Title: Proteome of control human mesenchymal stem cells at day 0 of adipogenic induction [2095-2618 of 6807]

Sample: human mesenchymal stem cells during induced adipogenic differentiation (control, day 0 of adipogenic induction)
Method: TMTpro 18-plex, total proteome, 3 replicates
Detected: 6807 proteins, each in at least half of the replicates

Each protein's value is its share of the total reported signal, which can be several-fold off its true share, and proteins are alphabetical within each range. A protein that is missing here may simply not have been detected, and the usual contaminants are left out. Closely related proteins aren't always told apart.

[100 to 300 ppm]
ATP-binding cassette sub-family C member 4 (ABCC4)
Active breakpoint cluster region-related protein (ABR)
Peroxisomal acyl-coenzyme A oxidase 3 (ACOX3)
Low molecular weight phosphotyrosine protein phosphatase (ACP1)
Malonate--CoA ligase ACSF3, mitochondrial (ACSF3)
Acyl-CoA synthetase short-chain family member 3, mitochondrial (ACSS3)
ADAMTS-like protein 1 (ADAMTSL1)
Adenylosuccinate synthetase isozyme 2 (ADSS2)
Arf-GAP domain and FG repeat-containing protein 1 (AGFG1)
Activator of 90 kDa heat shock protein ATPase homolog 1 (AHSA1)
AH receptor-interacting protein (AIP)
A-kinase anchor protein 13 (AKAP13)
A-kinase anchor protein 17A (AKAP17A)
A-kinase anchor protein 8 (AKAP8)
A-kinase anchor protein 8-like (AKAP8L)
Aldehyde dehydrogenase family 3 member A2 (ALDH3A2)
Anaphase-promoting complex subunit 7 (ANAPC7)
Ankyrin repeat and KH domain-containing protein 1 (ANKHD1)
Adenine phosphoribosyltransferase (APRT)
Rho GTPase-activating protein 22 (ARHGAP22)
Rho GTPase-activating protein 35 (ARHGAP35)
PRA1 family protein 3 (ARL6IP5)
Armadillo repeat-containing protein 10 (ARMC10)
Actin-related protein 2/3 complex subunit 5-like protein (ARPC5L)
Abnormal spindle-like microcephaly-associated protein (ASPM)
Atlastin-1 (ATL1)
Serine-protein kinase ATM (ATM)
Polyamine-transporting ATPase 13A3 (ATP13A3)
ATP synthase F(1) complex subunit epsilon, mitochondrial (ATP5F1E)
ATP synthase F(0) complex subunit g, mitochondrial (ATP5MG)
V-type proton ATPase subunit H (ATP6V1H)
Large proline-rich protein BAG6 (BAG6)
BET1 homolog (BET1)
BUD13 homolog (BUD13)
Protein BUD31 homolog (BUD31)
Phospholipid transfer protein C2CD2L (C2CD2L)
Calcium-binding and coiled-coil domain-containing protein 1 (CALCOCO1)
Coiled-coil and C2 domain-containing protein 1A (CC2D1A)
Coiled-coil domain-containing protein 186 (CCDC186)
Coiled-coil domain-containing protein 22 (CCDC22)
Coiled-coil domain-containing protein 6 (CCDC6)
Coiled-coil domain-containing protein 80 (CCDC80)
Girdin (CCDC88A)
ADP-ribosyl cyclase/cyclic ADP-ribose hydrolase 1 (CD38)
CD9 antigen (CD9)
Cyclin-dependent kinase 13 (CDK13)
Cyclin-dependent kinase 5 (CDK5)
CCAAT/enhancer-binding protein beta (CEBPB)
Chromosome alignment-maintaining phosphoprotein 1 (CHAMP1)
Chromodomain-helicase-DNA-binding protein 1 (CHD1)
Chromodomain-helicase-DNA-binding protein 2 (CHD2)
Chromodomain-helicase-DNA-binding protein 8 (CHD8)
Chitinase domain-containing protein 1 (CHID1)
Charged multivesicular body protein 4a (CHMP4A)
Charged multivesicular body protein 5 (CHMP5)
CLIP-associating protein 1 (CLASP1)
ATP-dependent Clp protease proteolytic subunit, mitochondrial (CLPP)
CCHC-type zinc finger nucleic acid binding protein (CNBP)
Protein canopy homolog 3 (CNPY3)
Cytochrome c oxidase assembly factor 7 (COA7)
Conserved oligomeric Golgi complex subunit 1 (COG1)
Conserved oligomeric Golgi complex subunit 4 (COG4)
Collagen alpha-1(XIV) chain (COL14A1)
COP9 signalosome complex subunit 2 (COPS2)
Cellular retinoic acid-binding protein 2 (CRABP2)
Carnitine O-acetyltransferase (CRAT)
Protein disulfide isomerase CRELD2 (CRELD2)
Quinone oxidoreductase (CRYZ)
Casein kinase II subunit alpha' (CSNK2A2)
Casein kinase II subunit beta (CSNK2B)
Cleavage stimulation factor subunit 2 tau variant (CSTF2T)
C-terminal-binding protein 2 (CTBP2)
Collagen triple helix repeat-containing protein 1 (CTHRC1)
Catenin delta-2 (CTNND2)
Cullin-4A (CUL4A)
Spliceosome-associated protein CWC15 homolog (CWC15)
Pre-mRNA-splicing factor CWC22 homolog (CWC22)
C-X-C motif chemokine 5 (CXCL5)
Cytoplasmic FMR1-interacting protein 1 (CYFIP1)
Death-associated protein kinase 3 (DAPK3)
Aspartate--tRNA ligase, mitochondrial (DARS2)
Death domain-associated protein 6 (DAXX)
Discoidin, CUB and LCCL domain-containing protein 2 (DCBLD2)
ATP-dependent RNA helicase DDX19A (DDX19A)
Probable ATP-dependent RNA helicase DDX52 (DDX52)
ATP-dependent RNA helicase DDX55 (DDX55)
Desmin (DES)
Dehydrogenase/reductase SDR family member 1 (DHRS1)
Dehydrogenase/reductase SDR family member 7B (DHRS7B)
DnaJ homolog subfamily B member 12 (DNAJB12)
DnaJ homolog subfamily B member 14 (DNAJB14)
DnaJ homolog subfamily C member 7 (DNAJC7)
Dedicator of cytokinesis protein 10 (DOCK10)
Dynein light chain 1, cytoplasmic (DYNLL1)
Ethylmalonyl-CoA decarboxylase (ECHDC1)
ER degradation-enhancing alpha-mannosidase-like protein 3 (EDEM3)
Histone-lysine N-methyltransferase EHMT1 (EHMT1)
eIF-2-alpha kinase GCN2 (EIF2AK4)
Eukaryotic translation initiation factor 2D (EIF2D)
Eukaryotic translation initiation factor 3 subunit K (EIF3K)
ELAV-like protein 1 (ELAVL1)
ER membrane protein complex subunit 8 (EMC8)
Epsin-1 (EPN1)
Epithelial-stromal interaction protein 1 (EPSTI1)
Endoplasmic reticulum aminopeptidase 2 (ERAP2)
Exocyst complex component 2 (EXOC2)
Exocyst complex component 3 (EXOC3)
Exosome complex component RRP41 (EXOSC4)
Exosome complex component MTR3 (EXOSC6)
Prolyl endopeptidase FAP (FAP)
Filamin A-interacting protein 1-like (FILIP1L)
Peptidyl-prolyl cis-trans isomerase FKBP14 (FKBP14)
FK506-binding protein 15 (FKBP15)
Peptidyl-prolyl cis-trans isomerase FKBP1A (FKBP1A)
Protein FRG1 (FRG1)
Tyrosine-protein kinase Fyn (FYN)
Polypeptide N-acetylgalactosaminyltransferase 4 (GALNT4)
GTPase-activating protein and VPS9 domain-containing protein 1 (GAPVD1)
H/ACA ribonucleoprotein complex subunit 1 (GAR1)
Gem-associated protein 5 (GEMIN5)
Glutathione hydrolase 5 proenzyme (GGT5)
Gap junction alpha-1 protein (GJA1)
mRNA export factor GLE1 (GLE1)
Guanine nucleotide-binding protein G(i) subunit alpha-3 (GNAI3)
Guanine nucleotide-binding protein subunit beta-4 (GNB4)
Guanine nucleotide-binding protein-like 3-like protein (GNL3L)
Dihydroxyacetone phosphate acyltransferase (GNPAT)
Glucosamine 6-phosphate N-acetyltransferase (GNPNAT1)
Golgi reassembly-stacking protein 2 (GORASP2)
Golgi SNAP receptor complex member 1 (GOSR1)
G patch domain-containing protein 8 (GPATCH8)
G-rich sequence factor 1 (GRSF1)
Glutathione reductase, mitochondrial (GSR)
Transcription initiation factor IIB (GTF2B)
GTP-binding protein 1 (GTPBP1)
Intracellular hyaluronan-binding protein 4 (HABP4)
2-hydroxyacyl-CoA lyase 1 (HACL1)
Signal peptide peptidase (HM13)
High mobility group nucleosome-binding domain-containing protein 4 (HMGN4)
Heme oxygenase 1 (HMOX1)
Insulin-degrading enzyme (IDE)
Isocitrate dehydrogenase [NAD] subunit gamma, mitochondrial (IDH3G)
Interferon-induced 35 kDa protein (IFI35)
Insulin-like growth factor 1 receptor (IGF1R)
Insulin-like growth factor-binding protein 6 (IGFBP6)
Immunoglobulin superfamily member 8 (IGSF8)
Integrator complex subunit 5 (INTS5)
Importin-7 (IPO7)
IQ motif and SEC7 domain-containing protein 1 (IQSEC1)
Interferon regulatory factor 2-binding protein 2 (IRF2BP2)
Inositol 1,4,5-trisphosphate receptor-interacting protein (ITPRIP)
Jupiter microtubule associated homolog 2 (JPT2)
Transcription factor JunB (JUNB)
Kinesin-like protein KIF1C (KIF1C)
Histone-lysine N-methyltransferase 2C (KMT2C)
Lysine-rich nucleolar protein 1 (KNOP1)
Importin subunit alpha-1 (KPNA2)
Protein KRI1 homolog (KRI1)
Keratin, type I cytoskeletal 18 (KRT18)
La-related protein 4 (LARP4)
Lysyl oxidase homolog 4 (LOXL4)
Large subunit GTPase 1 homolog (LSG1)
Luc7-like protein 3 (LUC7L3)
Lumican (LUM)
Transcription factor MafF (MAFF)
m-AAA protease-interacting protein 1, mitochondrial (MAIP1)
Dual specificity mitogen-activated protein kinase kinase 3 (MAP2K3)
Serine/threonine-protein kinase MARK2 (MARK2)
Membrane-bound acylglycerophosphatidylinositol O-acyltransferase MBOAT7 (MBOAT7)
DNA replication licensing factor MCM6 (MCM6)
NADP-dependent malic enzyme (ME1)
12S rRNA N(4)-cytidine methyltransferase METTL15 (METTL15)
Microfibrillar-associated protein 1 (MFAP1)
Mitochondrial fission factor (MFF)
Mitofusin-1 (MFN1)
MAX gene-associated protein (MGA)
ATPase MORC2 (MORC2)
Multiple PDZ domain protein (MPDZ)
3-mercaptopyruvate sulfurtransferase (MPST)
rRNA methyltransferase 3, mitochondrial (MRM3)
Large ribosomal subunit protein bL20m (MRPL20)
Large ribosomal subunit protein uL24m (MRPL24)
Large ribosomal subunit protein bL27m (MRPL27)
Large ribosomal subunit protein mL41 (MRPL41)
Large ribosomal subunit protein mL45 (MRPL45)
Large ribosomal subunit protein uL29m (MRPL47)
Large ribosomal subunit protein mL65 (MRPS30)
Myotubularin-related protein 9 (MTMR9)
Metaxin-1 (MTX1)
MYG1 exonuclease (MYG1)
NEDD8-activating enzyme E1 regulatory subunit (NAE1)
Nucleosome assembly protein 1-like 1 (NAP1L1)
Nucleosome assembly protein 1-like 4 (NAP1L4)
NADH dehydrogenase [ubiquinone] 1 alpha subcomplex assembly factor 4 (NDUFAF4)
NADH dehydrogenase [ubiquinone] 1 beta subcomplex subunit 9 (NDUFB9)
Nucleolus and neural progenitor protein (NEPRO)
Protein Niban 1 (NIBAN1)
Protein NipSnap homolog 2 (NIPSNAP2)
NK-tumor recognition protein (NKTR)
Neurolysin, mitochondrial (NLN)
Glycylpeptide N-tetradecanoyltransferase 1 (NMT1)
Nucleolar MIF4G domain-containing protein 1 (NOM1)
Atrial natriuretic peptide receptor 2 (NPR2)
Nuclear receptor-binding protein (NRBP1)
5'-nucleotidase domain-containing protein 2 (NT5DC2)
Inositol polyphosphate 5-phosphatase OCRL (OCRL)
Osteoclast-stimulating factor 1 (OSTF1)
Phosphofurin acidic cluster sorting protein 1 (PACS1)
Inactive serine protease PAMR1 (PAMR1)
Protein mono-ADP-ribosyltransferase PARP10 (PARP10)
Protein PBDC1 (PBDC1)
Pre-mRNA cleavage complex 2 protein Pcf11 (PCF11)
Pyruvate dehydrogenase protein X component, mitochondrial (PDHX)
Sister chromatid cohesion protein PDS5 homolog B (PDS5B)
Pyridoxal kinase (PDXK)
Peroxisomal ATPase PEX6 (PEX6)
PHD finger protein 14 (PHF14)
Pleckstrin homology-like domain family B member 2 (PHLDB2)
PHD and RING finger domain-containing protein 1 (PHRF1)
GPI-anchor transamidase component PIGT (PIGT)
Phosphatidylinositol 4-phosphate 3-kinase C2 domain-containing subunit alpha (PIK3C2A)
Phosphatidylinositol 3-kinase regulatory subunit alpha (PIK3R1)
Purine nucleoside phosphorylase (PNP)
Protein O-glucosyltransferase 2 (POGLUT2)
DNA-directed RNA polymerase III subunit RPC2 (POLR3B)
DNA-directed RNA polymerase, mitochondrial (POLRMT)
Periostin (POSTN)
Inorganic pyrophosphatase 2, mitochondrial (PPA2)
Liprin-alpha-1 (PPFIA1)
Periphilin-1 (PPHLN1)
Peptidyl-prolyl cis-trans isomerase-like 4 (PPIL4)
Serine/threonine-protein phosphatase 1 regulatory subunit 10 (PPP1R10)
Protein phosphatase 1 regulatory subunit 12C (PPP1R12C)
Serine/threonine-protein phosphatase 4 regulatory subunit 1 (PPP4R1)
Serine/threonine-protein phosphatase 4 regulatory subunit 3A (PPP4R3A)
Serine/threonine-protein phosphatase 6 catalytic subunit (PPP6C)
Palmitoyl-protein thioesterase 1 (PPT1)
5'-AMP-activated protein kinase catalytic subunit alpha-1 (PRKAA1)
Proline-rich protein 14 (PRR14)
Serine protease 23 (PRSS23)
Proteasome subunit beta type-3 (PSMB3)
Proteasome subunit beta type-8 (PSMB8)
Tyrosine-protein phosphatase non-receptor type 12 (PTPN12)
Tyrosine-protein phosphatase non-receptor type 2 (PTPN2)
Poliovirus receptor (PVR)
Pyrroline-5-carboxylate reductase 2 (PYCR2)
Partner of Y14 and mago (PYM1)
Glutaminyl-peptide cyclotransferase-like protein (QPCTL)
Ras-related protein Rab-12 (RAB12)
Ras-related protein Rab-21 (RAB21)
Ras-related protein Rab-34 (RAB34)
Ras-related protein Rab-35 (RAB35)
Rab3 GTPase-activating protein catalytic subunit (RAB3GAP1)
Ras-related protein Rab-5A (RAB5A)
Ras-related protein Rab-8A (RAB8A)
Rab GTPase-activating protein 1 (RABGAP1)
Double-strand-break repair protein rad21 homolog (RAD21)
UV excision repair protein RAD23 homolog B (RAD23B)
RalA-binding protein 1 (RALBP1)
Ran-binding protein 6 (RANBP6)
Ran-binding protein 9 (RANBP9)
Rap1 GTPase-GDP dissociation stimulator 1 (RAP1GDS1)
Probable arginine--tRNA ligase, mitochondrial (RARS2)
Ras GTPase-activating protein nGAP (RASAL2)
RNA-binding protein 12B (RBM12B)
RNA-binding protein 42 (RBM42)
RNA-binding protein 5 (RBM5)
RNA binding motif protein, X-linked-like-1 (RBMXL1)
Recombining binding protein suppressor of hairless (RBPJ)
Reticulocalbin-3 (RCN3)
Receptor expression-enhancing protein 5 (REEP5)
RalBP1-associated Eps domain-containing protein 1 (REPS1)
All-trans-retinol 13,14-reductase (RETSAT)
Inactive rhomboid protein 1 (RHBDF1)
GTP-binding protein Rheb (RHEB)
Ras and Rab interactor 1 (RIN1)
Receptor-interacting serine/threonine-protein kinase 1 (RIPK1)
Aminopeptidase B (RNPEP)
RNA-binding protein RO60 (RO60)
Ribosomal protein eL42-like (RPL36AL)
Small ribosomal subunit protein uS14 (RPS29)
Ras-related protein R-Ras (RRAS)
Ras-related protein R-Ras2 (RRAS2)
Small COPII coat GTPase SAR1A (SAR1A)
Ribosome maturation protein SBDS (SBDS)
Secretory carrier-associated membrane protein 1 (SCAMP1)
Scavenger receptor class F member 2 (SCARF2)
Protein adenylyltransferase SelO, mitochondrial (SELENOO)
Septin-11 (SEPTIN11)
Actin-histidine N-methyltransferase (SETD3)
SH3 domain-binding protein 4 (SH3BP4)
Signal-induced proliferation-associated 1-like protein 3 (SIPA1L3)
SLAIN motif-containing protein 2 (SLAIN2)
Solute carrier family 12 member 4 (SLC12A4)
Solute carrier family 12 member 6 (SLC12A6)
Mitochondrial 2-oxoglutarate/malate carrier protein (SLC25A11)
Mitochondrial glutamate carrier 1 (SLC25A22)
Long-chain fatty acid transport protein 1 (SLC27A1)
Long-chain fatty acid transport protein 4 (SLC27A4)
Proton-coupled zinc antiporter SLC30A9, mitochondrial (SLC30A9)
Solute carrier family 38 member 10 (SLC38A10)
Nonsense-mediated mRNA decay factor SMG7 (SMG7)
Small nuclear ribonucleoprotein Sm D1 (SNRPD1)
Sorting nexin-27 (SNX27)
Spartin (SPART)
Msx2-interacting protein (SPEN)
SLIT-ROBO Rho GTPase-activating protein 2 (SRGAP2)
Striatin-3 (STRN3)
SUN domain-containing protein 1 (SUN1)
Sulfite oxidase, mitochondrial (SUOX)
Protein TASOR (TASOR)
TBC1 domain family member 10B (TBC1D10B)
Tubulin-specific chaperone A (TBCA)
Tubulin-folding cofactor B (TBCB)
FAST kinase domain-containing protein 4 (TBRG4)
Transcription factor 20 (TCF20)
Ribosome quality control complex subunit TCF25 (TCF25)
Very-long-chain enoyl-CoA reductase (TECR)
Telomeric repeat-binding factor 2 (TERF2)
Transcription factor E3 (TFE3)
Mitochondrial import inner membrane translocase subunit Tim9 (TIMM9)
Calcium load-activated calcium channel (TMCO1)
Transmembrane emp24 domain-containing protein 2 (TMED2)
Putative divalent cation/proton antiporter TMEM165 (TMEM165)
Torsin-4A (TOR4A)
Tripartite motif-containing protein 14 (TRIM14)
E3 ubiquitin-protein ligase TRIM32 (TRIM32)
E3 ubiquitin-protein ligase TRIM38 (TRIM38)
tRNA (guanine(26)-N(2))-dimethyltransferase (TRMT1)
tRNA methyltransferase 10 homolog C (TRMT10C)
Thioredoxin-like protein 1 (TXNL1)
Thioredoxin reductase 2, mitochondrial (TXNRD2)
NEDD8-activating enzyme E1 catalytic subunit (UBA3)
Ubiquitin-like modifier-activating enzyme 6 (UBA6)
Ubiquitin-conjugating enzyme E2 variant 2 (UBE2V2)
Ubiquitin conjugation factor E4 A (UBE4A)
Uridine 5'-monophosphate synthase (UMPS)
UDP-glucuronic acid decarboxylase 1 (UXS1)
Vasorin (VASN)
Vezatin (VEZT)
Vacuolar protein sorting-associated protein 11 homolog (VPS11)
Vacuolar protein sorting-associated protein 16 homolog (VPS16)
Vacuolar protein sorting-associated protein 45 (VPS45)
Serine/threonine-protein kinase VRK2 (VRK2)
Tryptophan--tRNA ligase, mitochondrial (WARS2)
WD repeat-containing protein 18 (WDR18)
Wolframin (WFS1)
ATPase WRNIP1 (WRNIP1)
Pre-mRNA-splicing factor SYF1 (XAB2)
Xaa-Pro aminopeptidase 1 (XPNPEP1)
Transcriptional coactivator YAP1 (YAP1)
Tyrosine--tRNA ligase, mitochondrial (YARS2)
Palmitoyltransferase ZDHHC5 (ZDHHC5)
Zinc finger protein-like 1 (ZFPL1)
Zinc finger protein 609 (ZNF609)

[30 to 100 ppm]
Short/branched chain specific acyl-CoA dehydrogenase, mitochondrial (ACADSB)
Beta-actin-like protein 2 (ACTBL2)
Disintegrin and metalloproteinase domain-containing protein 15 (ADAM15)
A disintegrin and metalloproteinase with thrombospondin motifs 2 (ADAMTS2)
Gamma-adducin (ADD3)
Adhesion G protein-coupled receptor E5 (ADGRE5)
Axin interactor, dorsalization-associated protein (AIDA)
Ferroptosis suppressor protein 1 (AIFM2)
Aminoacyl tRNA synthase complex-interacting multifunctional protein 2 (AIMP2)
AMP deaminase 2 (AMPD2)
Anillin (ANLN)
MICOS complex subunit MIC26 (APOO)
ADP-ribosylation factor 6 (ARF6)
Brefeldin A-inhibited guanine nucleotide-exchange protein 1 (ARFGEF1)
Rho GTPase-activating protein 21 (ARHGAP21)
ADP-ribosylation factor-like protein 8B (ARL8B)
Ubiquitin-like modifier-activating enzyme ATG7 (ATG7)
Branched-chain alpha-ketoacid dehydrogenase kinase (BCKDK)
Biliverdin reductase A (BLVRA)
BMP-2-inducible protein kinase (BMP2K)
Bromodomain-containing protein 4 (BRD4)
Complement component 1 Q subcomponent-binding protein, mitochondrial (C1QBP)
C2 domain-containing protein 2 (C2CD2)
F-actin-capping protein subunit alpha-2 (CAPZA2)
Coiled-coil and C2 domain-containing protein 1B (CC2D1B)
Cadherin-2 (CDH2)
Major centromere autoantigen B (CENPB)
Centromere protein C (CENPC)
Centromere protein F (CENPF)
Centrin-2 (CETN2)
Charged multivesicular body protein 1b (CHMP1B)
Creatine kinase B-type (CKB)
Collagen alpha-1(IV) chain (COL4A1)
Cysteine and glycine-rich protein 2 (CSRP2)
Cystatin-C (CST3)
CTP synthase 1 (CTPS1)
Dynactin subunit 4 (DCTN4)
DCN1-like protein 3 (DCUN1D3)
Putative hydrolase DDAH2 (DDAH2)
Deoxyhypusine synthase (DHPS)
DnaJ homolog subfamily C member 25 (DNAJC25)
Ribosomal RNA small subunit methyltransferase NEP1 (EMG1)
BRCA2-interacting transcriptional repressor EMSY (EMSY)
Electron transfer flavoprotein-ubiquinone oxidoreductase, mitochondrial (ETFDH)
Exocyst complex component 4 (EXOC4)
Exosome complex component CSL4 (EXOSC1)
Exosome complex component RRP42 (EXOSC7)
Fibulin-1 (FBLN1)
Flap endonuclease 1 (FEN1)
Formin-like protein 3 (FMNL3)
Cyclin-G-associated kinase (GAK)
Glutamate--cysteine ligase regulatory subunit (GCLM)
Ganglioside-induced differentiation-associated protein 2 (GDAP2)
Growth/differentiation factor 15 (GDF15)
Gem-associated protein 4 (GEMIN4)
Guanine nucleotide-binding protein G(i) subunit alpha-2 (GNAI2)
Transmembrane glycoprotein NMB (GPNMB)
G protein-regulated inducer of neurite outgrowth 1 (GPRIN1)
GRIP1-associated protein 1 (GRIPAP1)
Histone H2A type 2-B (H2AC21)
Histone deacetylase 1 (HDAC1)
Histone deacetylase 2 (HDAC2)
Probable E3 ubiquitin-protein ligase HERC1 (HERC1)
HLA class I histocompatibility antigen, alpha chain F (HLA-F)
Interferon-induced protein 44 (IFI44)
Insulin-like growth factor-binding protein 4 (IGFBP4)
Integrator complex subunit 10 (INTS10)
KN motif and ankyrin repeat domain-containing protein 2 (KANK2)
Kinesin light chain 2 (KLC2)
Ragulator complex protein LAMTOR1 (LAMTOR1)
Volume-regulated anion channel subunit LRRC8C (LRRC8C)
Melanoma-associated antigen D1 (MAGED1)
Protein mago nashi homolog 2 (MAGOHB)
Germinal-center associated nuclear protein (MCM3AP)
Alpha-1,3-mannosyl-glycoprotein 2-beta-N-acetylglucosaminyltransferase (MGAT1)
Microsomal glutathione S-transferase 1 (MGST1)
Stromelysin-1 (MMP3)
Large ribosomal subunit protein uL22m (MRPL22)
Small ribosomal subunit protein uS2m (MRPS2)
Mitochondrial carrier homolog 2 (MTCH2)
Microtubule cross-linking factor 1 (MTCL1)
ATP-dependent (S)-NAD(P)H-hydrate dehydratase (NAXD)
Nuclear cap-binding protein subunit 1 (NCBP1)
NADH dehydrogenase [ubiquinone] 1 beta subcomplex subunit 11, mitochondrial (NDUFB11)
NADH dehydrogenase [ubiquinone] 1 beta subcomplex subunit 4 (NDUFB4)
NADH dehydrogenase [ubiquinone] iron-sulfur protein 5 (NDUFS5)
Nuclear factor NF-kappa-B p100 subunit (NFKB2)
Omega-amidase NIT2 (NIT2)
60S ribosomal export protein NMD3 (NMD3)
Nucleolar complex protein 4 homolog (NOC4L)
H/ACA ribonucleoprotein complex subunit 3 (NOP10)
NPC intracellular cholesterol transporter 2 (NPC2)
NudC domain-containing protein 1 (NUDCD1)
Nucleoporin Nup37 (NUP37)
Obg-like ATPase 1 (OLA1)
[Pyruvate dehydrogenase [acetyl-transferring]]-phosphatase 1, mitochondrial (PDP1)
Prefoldin subunit 1 (PFDN1)
Pleckstrin homology domain-containing family A member 5 (PLEKHA5)
Pleiotropic regulator 1 (PLRG1)
Phosphomannomutase 2 (PMM2)
RNA-binding protein PNO1 (PNO1)
DNA-directed RNA polymerases I and III subunit RPAC1 (POLR1C)
Protein phosphatase methylesterase 1 (PPME1)
Protein phosphatase 1 regulatory subunit 21 (PPP1R21)
Nuclear inhibitor of protein phosphatase 1 (PPP1R8)
PRA1 family protein 2 (PRAF2)
cAMP-dependent protein kinase catalytic subunit alpha (PRKACA)
Interferon-inducible double-stranded RNA-dependent protein kinase activator A (PRKRA)
Proteasome subunit alpha type-5 (PSMA5)
Proteasome subunit beta type-9 (PSMB9)
26S proteasome non-ATPase regulatory subunit 7 (PSMD7)
26S proteasome non-ATPase regulatory subunit 8 (PSMD8)
Proteasome activator complex subunit 4 (PSME4)
Proline-serine-threonine phosphatase-interacting protein 2 (PSTPIP2)
Prostaglandin G/H synthase 2 (PTGS2)
Receptor-type tyrosine-protein phosphatase alpha (PTPRA)
Periodic tryptophan protein 1 homolog (PWP1)
Ras-related protein Rab-32 (RAB32)
Ras-related protein Rab-3B (RAB3B)
Ras-related C3 botulinum toxin substrate 1 (RAC1)
Ras-associated and pleckstrin homology domains-containing protein 1 (RAPH1)
Ribonucleoprotein PTB-binding 1 (RAVER1)
Putative RNA-binding protein 15B (RBM15B)
Inactive rhomboid protein 2 (RHBDF2)
Receptor-interacting serine/threonine-protein kinase 2 (RIPK2)
Regulator of microtubule dynamics protein 1 (RMDN1)
E3 ubiquitin-protein ligase RNF25 (RNF25)
Ribosomal protein eL22-like (RPL22L1)
Active regulator of SIRT1 (RPS19BP1)
Retinoid-inducible serine carboxypeptidase (SCPEP1)
Septin-10 (SEPTIN10)
Plasminogen activator inhibitor 2 (SERPINB2)
SH3 domain-containing protein 19 (SH3D19)
Signal-induced proliferation-associated protein 1 (SIPA1)
Superkiller complex protein 2 (SKIC2)
Solute carrier family 12 member 2 (SLC12A2)
Monocarboxylate transporter 4 (SLC16A3)
Acetyl-coenzyme A transporter 1 (SLC33A1)
U1 small nuclear ribonucleoprotein C (SNRPC)
Small nuclear ribonucleoprotein E (SNRPE)
NHP2-like protein 1 (SNU13)
Sorting nexin-30 (SNX30)
Son of sevenless homolog 1 (SOS1)
Helicase SRCAP (SRCAP)
Signal recognition particle 19 kDa protein (SRP19)
SRSF protein kinase 1 (SRPK1)
Stromal interaction molecule 1 (STIM1)
Striatin (STRN)
ATP-dependent RNA helicase SUPV3L1, mitochondrial (SUPV3L1)
T-box transcription factor TBX2 (TBX2)
Tissue factor pathway inhibitor (TFPI)
THO complex subunit 6 (THOC6)
Fructose-2,6-bisphosphatase TIGAR (TIGAR)
Transmembrane protein 192 (TMEM192)
Torsin-1A-interacting protein 2 (TOR1AIP2)
Tropomyosin alpha-3 chain (TPM3)
Tripartite motif-containing protein 3 (TRIM3)
Transient receptor potential cation channel subfamily A member 1 (TRPA1)
Tubulin--tyrosine ligase-like protein 12 (TTLL12)
Twinfilin-2 (TWF2)
Thioredoxin domain-containing protein 12 (TXNDC12)
NEDD8-conjugating enzyme Ubc12 (UBE2M)
UBX domain-containing protein 6 (UBXN6)
Vacuolar protein sorting-associated protein 4B (VPS4B)
Wings apart-like protein homolog (WAPL)
WASH complex subunit 4 (WASHC4)
WD repeat and HMG-box DNA-binding protein 1 (WDHD1)
mRNA decay activator protein ZFP36L2 (ZFP36L2)
Zinc finger protein 512B (ZNF512B)